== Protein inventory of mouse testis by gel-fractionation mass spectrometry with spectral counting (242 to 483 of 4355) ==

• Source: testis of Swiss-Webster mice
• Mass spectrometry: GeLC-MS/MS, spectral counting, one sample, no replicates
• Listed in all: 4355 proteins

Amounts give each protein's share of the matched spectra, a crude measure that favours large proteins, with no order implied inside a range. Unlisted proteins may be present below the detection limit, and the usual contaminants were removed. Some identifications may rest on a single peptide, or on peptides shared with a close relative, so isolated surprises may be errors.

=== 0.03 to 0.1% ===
Protein kintoun (1110034A24Rik); hypothetical protein LOC74148 (1300001I01Rik); 4-aminobutyrate aminotransferase, mitochondrial (Abat); Cholesterol transporter ABCA5 (Abca5); 3-ketoacyl-CoA thiolase, mitochondrial (Acaa2); Cytoplasmic aconitate hydratase (Aco1); Acrosin-binding protein (Acrbp); Alpha-centractin (Actr1a); Adenosylhomocysteinase (Ahcy); A-kinase anchor protein 3 (Akap3); Delta-aminolevulinic acid dehydratase (Alad); Retinal dehydrogenase 2 (Aldh1a2).
Aldehyde dehydrogenase, cytosolic 1 (Aldh1a7); Cytosolic 10-formyltetrahydrofolate dehydrogenase (Aldh1l1); Alpha-aminoadipic semialdehyde dehydrogenase (Aldh7a1); Annexin A2 (Anxa2); Annexin A5 (Anxa5); Annexin A6 (Anxa6); AP-2 complex subunit alpha-1 (Ap2a1); AP-3 complex subunit delta-1 (Ap3d1); Apolipoprotein A-I (Apoa1); ADP-ribosylation factor 2 (Arf2); Brefeldin A-inhibited guanine nucleotide-exchange protein 2 (Arfgef2); Ecto-ADP-ribosyltransferase 3 (Art3).
Isoaspartyl peptidase/L-asparaginase (Asrgl1); Argininosuccinate synthase (Ass1); Sodium/potassium-transporting ATPase subunit alpha-1 (Atp1a1); ATP synthase subunit d, mitochondrial (Atp5h); V-type proton ATPase catalytic subunit A (Atp6v1a); V-type proton ATPase subunit B, brain isoform (Atp6v1b2); Ataxin-2-like protein (Atxn2l); hypothetical protein LOC269700 isoform 1 (AU042671); Spliceosome RNA helicase Bat1 (Bat1a); Large proline-rich protein BAT2 (Bat2); Large proline-rich protein BAT3 (Bat3); Biorientation of chromosomes in cell division protein 1-like 1 (Bod1l).
Uncharacterized protein KIAA1211 (C530008M17Rik); Calmodulin-1 (Calm1); Coiled-coil domain-containing protein 104 (Ccdc104); Coiled-coil domain-containing protein 39 (Ccdc39); CAP-Gly domain-containing linker protein 1 (Clip1); Putative uncharacterized protein (Copg); Cytochrome c oxidase subunit 2 (COX2); Murinoglobulin-2 (Cpamd8); Citrate synthase, mitochondrial (Cs); CTP synthase 1 (Ctps); Cathepsin D (Ctsd); Cullin-3 (Cul3).
Cullin-4B (Cul4b); Cytochrome c, somatic (Cycs); Dolichyl-diphosphooligosaccharide--protein glycosyltransferase 48 kDa subunit (Ddost); D-dopachrome decarboxylase (Ddt); ATP-dependent RNA helicase DHX15 (Dhx15); Diablo IAP-binding mitochondrial protein (Diablo); Dihydrolipoyllysine-residue acetyltransferase component of pyruvate dehydrogenase complex, mitochondrial (Dlat); Dihydrolipoyl dehydrogenase, mitochondrial (Dld); DmX-like protein 2 (Dmxl2); similar to hCG1811879 (Dnahc10); DnaJ homolog subfamily A member 2 (Dnaja2); DnaJ (Hsp40) homolog, subfamily C, member 13 (Dnajc13).
DnaJ homolog subfamily C member 3 (Dnajc3); Dynamin-1-like protein (Dnm1l); Dynamin-2 (Dnm2); Dedicator of cytokinesis protein 7 (Dock7); Protein dopey-1 (Dopey1); Dipeptidase 3 (Dpep3); Dihydropyrimidinase-related protein 2 (Dpysl2); Cytoplasmic dynein 1 intermediate chain 2 (Dync1i2); Cytoplasmic dynein 1 light intermediate chain 2 (Dync1li2); Elongation factor 1-gamma (Eef1g); 116 kDa U5 small nuclear ribonucleoprotein component (Eftud2); EH domain-containing protein 1 (Ehd1).
Eukaryotic translation initiation factor 3 subunit B (Eif3b); Eukaryotic translation initiation factor 3 subunit C (Eif3c); Epidermal growth factor receptor substrate 15 (Eps15); Endoplasmic reticulum resident protein 44 (Erp44); Liver carboxylesterase N (Es1); Fatty acid-binding protein 9 (Fabp9); Fructose-1,6-bisphosphatase 1 (Fbp1); Fibrinogen alpha chain (Fga); Fumarate hydratase, mitochondrial (Fh1); Ferritin heavy chain (Fth1); GTPase-activating protein and VPS9 domain-containing protein 1 (Gapvd1); GTPase-activating RapGAP domain-like 1 (Garnl1).
Golgi apparatus protein 1 (Glg1); similar to LOC446231 protein (Gm10145); Glucose-6-phosphate isomerase (Gpi1); Eukaryotic peptide chain release factor GTP-binding subunit ERF3A (Gspt1); Glutathione S-transferase A4 (Gsta4); Glutathione S-transferase Mu 1 (Gstm1); Glutathione S-transferase Mu 5 (Gstm5); Hydroxyacyl-coenzyme A dehydrogenase, mitochondrial (Hadh); Protein deacetylase HDAC6 (Hdac6); Vigilin (Hdlbp); HEAT repeat containing 2 (Heatr2); Adenosine 5'-monophosphoramidase HINT1 (Hint1).
Heterogeneous nuclear ribonucleoprotein M (Hnrnpm); Heterogeneous nuclear ribonucleoprotein U (Hnrnpu); Heterogeneous nuclear ribonucleoprotein U-like protein 1 (Hnrnpul1); Hemopexin (Hpx); Isoleucyl-tRNA synthetase, cytoplasmic (Iars); Cation-independent mannose-6-phosphate receptor (Igf2r); MICOS complex subunit Mic60 (Immt); 37 kDa protein (IPI00123176); Ring finger protein 213 (IPI00761611); Importin-4 (Ipo4); Importin-7 (Ipo7); Ras GTPase-activating-like protein IQGAP2 (Iqgap2).
Inositol-3-phosphate synthase 1 (Isyna1); Inosine triphosphate pyrophosphatase (Itpa); lysyl-tRNA synthetase isoform 1 (Kars); Far upstream element-binding protein 2 (Khsrp); Kinesin-1 heavy chain (Kif5b); Kinetochore-associated protein 1 (Kntc1); Keratin, type I cytoskeletal 19 (Krt19); Glutathione S-transferase LANCL1 (Lancl1); LanC-like protein 2 (Lancl2); Cytosol aminopeptidase (Lap3); La-related protein 1 (Larp1); L-lactate dehydrogenase A chain (Ldha).
L-lactate dehydrogenase (Ldhal6b); Bifunctional purine biosynthesis protein PURH (LOC100046995); Lon protease homolog, mitochondrial (Lonp1); Alpha-2-macroglobulin receptor-associated protein (Lrpap1); Leucine-rich repeat-containing protein 50 (Lrrc50); Alpha-mannosidase 2 (Man2a1); Mesencephalic astrocyte-derived neurotrophic factor (Manf); Malate dehydrogenase, mitochondrial (Mdh2); Mannose-6-phosphate isomerase (Mpi); DNA mismatch repair protein Msh6 (Msh6); E3 ubiquitin-protein ligase MYCBP2 (Mycbp2); Nucleosome assembly protein 1-like 1 (Nap1l1).
Nucleosome assembly protein 1-like 4 (Nap1l4); Nbas protein (Nbas); NADH-ubiquinone oxidoreductase 75 kDa subunit, mitochondrial (Ndufs1); Puromycin-sensitive aminopeptidase (Npepps); Nuclear protein localization protein 4 homolog (Nploc4); Nucleophosmin (Npm1); Nardilysin (Nrd1); Nuclear migration protein nudC (Nudc); Nucleoporin NUP188 (Nup188); nucleoporin 205 (Nup205); Nuclear pore membrane glycoprotein 210-like (Nup210l); 5-oxoprolinase (Oplah).
Polyadenylate-binding protein 1 (Pabpc1); Platelet-activating factor acetylhydrolase IB subunit beta (Pafah1b1); Parkinson disease protein 7 homolog (Park7); Poly(rC)-binding protein 1 (Pcbp1); Programmed cell death 6-interacting protein (Pdcd6ip); Protein disulfide-isomerase A6 (Pdia6); Protein disulfide-isomerase-like protein of the testis (Pdilt); Pyridoxal-dependent decarboxylase domain-containing protein 1 (Pdxdc1); ATP-dependent 6-phosphofructokinase, platelet type (Pfkp); Profilin-1 (Pfn1); Phosphoglycerate mutase 1 (Pgam1); Phosphoglycerate mutase 2 (Pgam2).
6-phosphogluconate dehydrogenase, decarboxylating (Pgd); Phosphoglycerate kinase 1 (Pgk1); Glycerol-3-phosphate phosphatase (Pgp); Prohibitin-2 (Phb2); Phosphatidylinositol 4-kinase alpha (Pi4ka); Presequence protease, mitochondrial (Pitrm1); Piwi-like protein 2 (Piwil2); NADPH--cytochrome P450 reductase (Por); Inorganic pyrophosphatase (Ppa1); Peptidyl-prolyl cis-trans isomerase D (Ppid); Serine/threonine-protein phosphatase PP1-gamma catalytic subunit (Ppp1cc); Peroxiredoxin-2 (Prdx2).
Peroxiredoxin-5, mitochondrial (Prdx5); DNA-dependent protein kinase catalytic subunit (Prkdc); Proteasome subunit alpha type-2 (Psma2); Proteasome subunit beta type-2 (Psmb2); Proteasome subunit beta type-5 (Psmb5); 26S proteasome regulatory subunit 4 (Psmc1); 26S proteasome regulatory subunit 7 (Psmc2); 26S proteasome regulatory subunit 6A (Psmc3); 26S proteasome regulatory subunit 8 (Psmc5); 26S proteasome non-ATPase regulatory subunit 11 (Psmd11); 26S proteasome non-ATPase regulatory subunit 13 (Psmd13); 26S proteasome non-ATPase regulatory subunit 3 (Psmd3).
Polypyrimidine tract-binding protein 2 (Ptbp2); Putative uncharacterized protein (Qars); Ras-related protein Rab-1A (Rab1); Ras-related protein Rab-11B (Rab11b); Ras-related protein Rab-14 (Rab14); Rab3 GTPase-activating protein non-catalytic subunit (Rab3gap2); Ras-related protein Rab-7a (Rab7); Arginyl-tRNA synthetase, cytoplasmic (Rars); RAS p21 protein activator 1 (Rasa1); RING finger protein 160 (Rnf160); Ribosome-binding protein 1 (Rrbp1); Radial spoke head 1 homolog (Rsph1).
RuvB-like 1 (Ruvbl1); SUMO-activating enzyme subunit 1 (Sae1); Serine/threonine-protein phosphatase 6 regulatory subunit 3 (Saps3); Spliceosome associated factor 3, U4/U6 recycling protein (Sart3); Saccharopine dehydrogenase-like oxidoreductase (Sccpdh); Protein transport protein Sec16A (Sec16a); Vesicle-trafficking protein SEC22b (Sec22b); SEC23-interacting protein (Sec23ip); Protein sel-1 homolog 1 (Sel1l); Probable helicase senataxin (Setx); Splicing factor 3A subunit 1 (Sf3a1); Splicing factor 3B subunit 1 (Sf3b1).
Splicing factor 3B subunit 3 (Sf3b3); Solute carrier family 25 member 3 (Slc25a3); ADP/ATP translocase 4 (Slc25a31); STE20-like serine/threonine-protein kinase (Slk); Serine/threonine-protein kinase SMG1 (Smg1); Staphylococcal nuclease domain-containing protein 1 (Snd1); Sperm-associated antigen 17 (Spag17); Dolichyl-diphosphooligosaccharide--protein glycosyltransferase subunit STT3A (Stt3a); tRNA (32-2'-O)-methyltransferase regulator THADA (Thada); Thimet oligopeptidase (Thop1); Transketolase (Tkt); Transportin-1 (Tnpo1).
Mitochondrial import receptor subunit TOM34 (Tomm34); Putative uncharacterized protein (Tomm70a); DNA topoisomerase 2-alpha (Top2a); Transthyretin (Ttr); Tubulin beta-3 chain (Tubb3); Tubulin beta-5 chain (Tubb5); Ubiquitin-like modifier-activating enzyme 1 Y (Ube1y1); Ubiquitin-conjugating enzyme E2 N (Ube2n); (E3-independent) E2 ubiquitin-conjugating enzyme UBE2O (Ube2o); Ubiquitin conjugation factor E4 B (Ube4b); E3 ubiquitin-protein ligase UBR2 (Ubr2); Ubiquitin carboxyl-terminal hydrolase isozyme L1 (Uchl1).
Cytochrome b-c1 complex subunit 1, mitochondrial (Uqcrc1); Cytochrome b-c1 complex subunit 2, mitochondrial (Uqcrc2); General vesicular transport factor p115 (Uso1); Ubiquitin carboxyl-terminal hydrolase 14 (Usp14); Ubiquitin carboxyl-terminal hydrolase 19 (Usp19); Ubiquitin carboxyl-terminal hydrolase 4 (Usp4); Vesicle-associated membrane protein-associated protein A (Vapa); Deubiquitinating protein VCPIP1 (Vcpip1); Non-selective voltage-gated ion channel VDAC2 (Vdac2); Vacuolar protein sorting-associated protein 35 (Vps35); WD repeat-containing protein 19 (Wdr19); Exportin-7 (Xpo7).
Y-box-binding protein 2 (Ybx2); 14-3-3 protein theta (Ywhaq).